## Human red blood cell fraction from finger-prick blood [1-157 of 315]

Healthy adult volunteers gave capillary blood by finger prick. The blood was diluted and centrifuged, and the cell pellet was analysed as the red blood cell fraction. It served to estimate how blood contamination distorts interstitial fluid measurements.

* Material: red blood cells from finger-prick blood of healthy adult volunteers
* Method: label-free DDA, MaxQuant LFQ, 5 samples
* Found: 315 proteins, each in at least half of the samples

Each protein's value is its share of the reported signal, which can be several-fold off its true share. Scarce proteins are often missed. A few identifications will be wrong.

| Gene | Protein | Share (ppm) | Found in |
| --- | --- | --- | --- |
| HBB | Hemoglobin subunit beta | 460000 | 5/5 |
| HBA1 | Hemoglobin subunit alpha | 380000 | 5/5 |
| HBD | Hemoglobin subunit delta | 47000 | 5/5 |
| CA1 | Carbonic anhydrase 1 | 27000 | 5/5 |
| PRDX2 | Peroxiredoxin-2 | 9700 | 5/5 |
| CA2 | Carbonic anhydrase 2 | 7000 | 5/5 |
| SLC4A1 | Band 3 anion transport protein | 5400 | 5/5 |
| BLVRB | Flavin reductase (NADPH) | 3600 | 5/5 |
| HBG2 | Hemoglobin subunit gamma-2 | 3200 | 4/5 |
| CAT | Catalase | 3200 | 5/5 |
| SOD1 | Superoxide dismutase [Cu-Zn] | 2200 | 5/5 |
| GAPDH | Glyceraldehyde-3-phosphate dehydrogenase | 1800 | 5/5 |
| PRDX6 | Peroxiredoxin-6 | 1600 | 5/5 |
| ACTB | Actin, cytoplasmic 1 | 1500 | 5/5 |
| BPGM | Bisphosphoglycerate mutase | 1400 | 5/5 |
| SPTB | Spectrin beta chain, erythrocytic | 940 | 5/5 |
| ANK1 | Ankyrin-1 | 920 | 5/5 |
| PGK1 | Phosphoglycerate kinase 1 | 830 | 5/5 |
| SPTA1 | Spectrin alpha chain, erythrocytic 1 | 830 | 5/5 |
| PNP | Purine nucleoside phosphorylase | 810 | 5/5 |
| S100A8 | Protein S100-A8 | 790 | 5/5 |
| SLC2A1 | Solute carrier family 2, facilitated glucose transporter member 1 | 740 | 5/5 |
| ALAD | Delta-aminolevulinic acid dehydratase | 660 | 5/5 |
| PRDX1 | Peroxiredoxin-1 | 660 | 5/5 |
| ALDOA | Fructose-bisphosphate aldolase A | 550 | 5/5 |
| EPB42 | Protein 4.2 | 540 | 5/5 |
| PPIA | Peptidyl-prolyl cis-trans isomerase A | 500 | 5/5 |
| TPI1 | Triosephosphate isomerase | 490 | 5/5 |
| STOM | Stomatin | 470 | 5/5 |
| ALDH1A1 | Aldehyde dehydrogenase 1A1 | 460 | 5/5 |
| EEF1A1/EEF1A1P5/EEF1A2 | Elongation factor 1-alpha 1 | 460 | 5/5 |
| HBG1 | Hemoglobin subunit gamma-1 | 450 | 5/5 |
| EPB41 | Protein 4.1 | 450 | 5/5 |
| UBA52/RPS27A/UBB/… | Ubiquitin-ribosomal protein eL40 fusion protein | 440 | 5/5 |
| S100A9 | Protein S100-A9 | 430 | 5/5 |
| H4C1 | Histone H4 | 430 | 5/5 |
| SNCA | Alpha-synuclein | 390 | 5/5 |
| RAN | GTP-binding nuclear protein Ran | 390 | 5/5 |
| LDHB | L-lactate dehydrogenase B chain | 390 | 5/5 |
| CA3 | Carbonic anhydrase 3 | 360 | 5/5 |
| MDH1 | Malate dehydrogenase, cytoplasmic | 350 | 5/5 |
| SELENBP1 | Methanethiol oxidase | 350 | 5/5 |
| AHSP | Alpha-hemoglobin-stabilizing protein | 340 | 5/5 |
| PEBP1 | Phosphatidylethanolamine-binding protein 1 | 290 | 5/5 |
| TXN | Thioredoxin | 290 | 5/5 |
| CALM3/CALM2/CALM1 | Calmodulin-3 | 280 | 5/5 |
| IGLC2 | Immunoglobulin lambda constant 2 | 280 | 5/5 |
| HSPA8 | Heat shock cognate 71 kDa protein | 270 | 5/5 |
| YWHAE | 14-3-3 protein epsilon | 270 | 5/5 |
| PARK7 | Parkinson disease protein 7 | 250 | 5/5 |
| TF | Serotransferrin | 250 | 5/5 |
| VCP | Transitional endoplasmic reticulum ATPase | 240 | 5/5 |
| ORM1 | Alpha-1-acid glycoprotein 1 | 230 | 5/5 |
| KRT1 | Keratin, type II cytoskeletal 1 | 220 | 5/5 |
| AK1 | Adenylate kinase isoenzyme 1 | 220 | 5/5 |
| A2M | Alpha-2-macroglobulin | 220 | 5/5 |
| CFL1 | Cofilin-1 | 210 | 5/5 |
| APEH | Acylamino-acid-releasing enzyme | 200 | 5/5 |
| DDT/DDTL | D-dopachrome decarboxylase | 200 | 5/5 |
| GDI2 | Rab GDP dissociation inhibitor beta | 190 | 5/5 |
| HSP90AA1 | Heat shock protein HSP 90-alpha | 190 | 5/5 |
| PSMF1 | Proteasome inhibitor PI31 subunit | 190 | 5/5 |
| SERPINA1 | Alpha-1-antitrypsin | 190 | 5/5 |
| RAD23A | UV excision repair protein RAD23 homolog A | 190 | 5/5 |
| UBE2V1/UBE2V2 | Ubiquitin-conjugating enzyme E2 variant 1 | 180 | 5/5 |
| GSTO1 | Glutathione S-transferase omega-1 | 180 | 5/5 |
| ST13P4/ST13/ST13P5 | Putative protein FAM10A4 | 180 | 4/5 |
| FGG | Fibrinogen gamma chain | 170 | 5/5 |
| IGHG2 | Immunoglobulin heavy constant gamma 2 | 160 | 5/5 |
| DMTN | Dematin | 160 | 5/5 |
| GSTP1 | Glutathione S-transferase P | 150 | 5/5 |
| GFUS | GDP-L-fucose synthase | 150 | 5/5 |
| GLO1 | Lactoylglutathione lyase | 140 | 5/5 |
| S100A6 | Protein S100-A6 | 140 | 5/5 |
| LXN | Latexin | 140 | 5/5 |
| H2AC14/H2AC12/H2AJ/… | Histone H2A type 1-J | 140 | 5/5 |
| PFN1 | Profilin-1 | 140 | 5/5 |
| S100A4 | Protein S100-A4 | 140 | 4/5 |
| ESD | S-formylglutathione hydrolase | 130 | 5/5 |
| HBQ1 | Hemoglobin subunit theta-1 | 130 | 5/5 |
| NME1 | Nucleoside diphosphate kinase A | 130 | 5/5 |
| HPX | Hemopexin | 130 | 5/5 |
| PRPS1/PRPS1L1/PRPS2 | Ribose-phosphate pyrophosphokinase 1 | 130 | 5/5 |
| UBE2N/UBE2NL | Ubiquitin-conjugating enzyme E2 N | 130 | 5/5 |
| IGHG3 | Immunoglobulin heavy constant gamma 3 | 120 | 5/5 |
| USP14 | Ubiquitin carboxyl-terminal hydrolase 14 | 120 | 4/5 |
| HPRT1 | Hypoxanthine-guanine phosphoribosyltransferase | 120 | 5/5 |
| DDI2 | Protein DDI1 homolog 2 | 110 | 5/5 |
| DEFA3/DEFA1 | Neutrophil defensin 3 | 110 | 5/5 |
| CAND1 | Cullin-associated NEDD8-dissociated protein 1 | 110 | 5/5 |
| TBCA | Tubulin-specific chaperone A | 110 | 5/5 |
| PSMA5 | Proteasome subunit alpha type-5 | 110 | 5/5 |
| ACTG2/ACTA2 | Actin, gamma-enteric smooth muscle | 100 | 3/5 |
| FKBP1A | Peptidyl-prolyl cis-trans isomerase FKBP1A | 100 | 5/5 |
| ADD1 | Alpha-adducin | 100 | 5/5 |
| GLRX | Glutaredoxin-1 | 100 | 4/5 |
| PA2G4 | Proliferation-associated protein 2G4 | 99 | 5/5 |
| MTPN | Myotrophin | 99 | 5/5 |
| PGD | 6-phosphogluconate dehydrogenase, decarboxylating | 98 | 5/5 |
| H2BC13/H2BC14/H2BC15/… | Histone H2B type 1-L | 98 | 5/5 |
| AHCY | Adenosylhomocysteinase | 97 | 5/5 |
| ENO1 | Alpha-enolase | 96 | 5/5 |
| TGM2 | Protein-glutamine gamma-glutamyltransferase 2 | 96 | 5/5 |
| SH3BGRL | Adapter SH3BGRL | 96 | 5/5 |
| HINT1 | Adenosine 5'-monophosphoramidase HINT1 | 94 | 5/5 |
| STIP1 | Stress-induced-phosphoprotein 1 | 92 | 4/5 |
| CAST | Calpastatin | 91 | 5/5 |
| HSPA1B/HSPA1A | Heat shock 70 kDa protein 1B | 91 | 5/5 |
| CCT2 | T-complex protein 1 subunit beta | 89 | 5/5 |
| RNH1 | Ribonuclease inhibitor | 88 | 5/5 |
| C3 | Complement C3 | 87 | 5/5 |
| RHAG | Ammonium transporter Rh type A | 86 | 4/5 |
| TALDO1 | Transaldolase | 85 | 5/5 |
| CCS | Copper chaperone for superoxide dismutase | 84 | 5/5 |
| YWHAZ | 14-3-3 protein zeta/delta | 84 | 5/5 |
| DPP3 | Dipeptidyl peptidase 3 | 81 | 5/5 |
| YWHAB | 14-3-3 protein beta/alpha | 79 | 5/5 |
| TKT | Transketolase | 78 | 5/5 |
| RPIA | Ribose-5-phosphate isomerase | 77 | 4/5 |
| PF4 | Platelet factor 4 | 76 | 3/5 |
| UBA1 | Ubiquitin-like modifier-activating enzyme 1 | 76 | 5/5 |
| GCLC | Glutamate--cysteine ligase catalytic subunit | 76 | 5/5 |
| UBE2L3/UBE2L5 | Ubiquitin-conjugating enzyme E2 L3 | 75 | 5/5 |
| ACP1 | Low molecular weight phosphotyrosine protein phosphatase | 72 | 5/5 |
| PSMA7/PSMA8 | Proteasome subunit alpha type-7 | 72 | 5/5 |
| ORM2 | Alpha-1-acid glycoprotein 2 | 72 | 5/5 |
| PGAM1 | Phosphoglycerate mutase 1 | 69 | 5/5 |
| TPM4/TPM2 | Tropomyosin alpha-4 chain | 69 | 5/5 |
| ACAT2 | Acetyl-CoA acetyltransferase, cytosolic | 68 | 5/5 |
| LDHA | L-lactate dehydrogenase A chain | 66 | 5/5 |
| ATIC | Bifunctional purine biosynthesis protein ATIC | 65 | 5/5 |
| HSPA6/HSPA7 | Heat shock 70 kDa protein 6 | 65 | 5/5 |
| PPP2R1A/PPP2R1B | Serine/threonine-protein phosphatase 2A 65 kDa regulatory subunit A alpha isoform | 64 | 5/5 |
| TMSB4X | Thymosin beta-4 | 64 | 5/5 |
| THBS1 | Thrombospondin-1 | 63 | 4/5 |
| PSMB5 | Proteasome subunit beta type-5 | 63 | 5/5 |
| CCT8 | T-complex protein 1 subunit theta | 63 | 5/5 |
| BLVRA | Biliverdin reductase A | 61 | 5/5 |
| F11 | Coagulation factor XI | 61 | 3/5 |
| PSME1 | Proteasome activator complex subunit 1 | 60 | 4/5 |
| CCT4 | T-complex protein 1 subunit delta | 60 | 5/5 |
| ACLY | ATP-citrate synthase | 58 | 4/5 |
| NUTF2 | Nuclear transport factor 2 | 58 | 4/5 |
| CLIC1 | Chloride intracellular channel protein 1 | 55 | 5/5 |
| PSMA6 | Proteasome subunit alpha type-6 | 54 | 5/5 |
| ALDOC | Fructose-bisphosphate aldolase C | 54 | 5/5 |
| GSR | Glutathione reductase, mitochondrial | 54 | 5/5 |
| CCT3 | T-complex protein 1 subunit gamma | 54 | 5/5 |
| IGHM | Immunoglobulin heavy constant mu | 53 | 5/5 |
| TPM3 | Tropomyosin alpha-3 chain | 52 | 5/5 |
| NAPRT | Nicotinate phosphoribosyltransferase | 52 | 4/5 |
| CARHSP1 | Calcium-regulated heat-stable protein 1 | 51 | 4/5 |
| HMBS | Porphobilinogen deaminase | 50 | 5/5 |
| GPI | Glucose-6-phosphate isomerase | 50 | 5/5 |
| FLOT2 | Flotillin-2 | 49 | 5/5 |
| PSMA3 | Proteasome subunit alpha type-3 | 49 | 5/5 |
| SORD | Sorbitol dehydrogenase | 45 | 5/5 |

Hemoglobin chains dominate, followed by carbonic anhydrase 1, peroxiredoxin-2, carbonic anhydrase 2 and the anion exchanger band 3. Membrane skeleton proteins (erythrocytic spectrins, ankyrin-1, proteins 4.1 and 4.2) are also present, as expected for red cells. S100-A8/A9 suggest a few leukocytes in the pellet.